**MDM34 (Mitochondrial distribution and morphology protein 34) in Saccharomyces cerevisiae**

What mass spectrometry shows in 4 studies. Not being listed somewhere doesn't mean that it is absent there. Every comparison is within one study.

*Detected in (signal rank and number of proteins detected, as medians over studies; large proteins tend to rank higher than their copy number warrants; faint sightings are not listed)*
* cultured cells: #3000 of 4400 (1 study)

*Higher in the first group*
* Saccharomyces cerevisiae cells; 37 °C for 60 min vs 25 °C, Hsf1-depleted Msn2/4-deleted cells: 2.6-fold (n=3)
* Saccharomyces cerevisiae cells; Hsf1 depletion with Msn2/Msn4 deletion vs wild type, at 37 °C for 60 min: quantified only in Mutant pellet 37C (n=3)

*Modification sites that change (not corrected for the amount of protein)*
* S406 phosphorylation (P53083): Saccharomyces cerevisiae wild-type cells grown in synthetic dextrose complete medium; nitrogen starvation vs exponential growth, wild type: 5.9-fold higher (n=6)
* S454 phosphorylation (P53083): Saccharomyces cerevisiae cells grown in SD medium; 8 days of starvation vs exponential growth, both untreated: quantified only in day 8 untreated (n=3)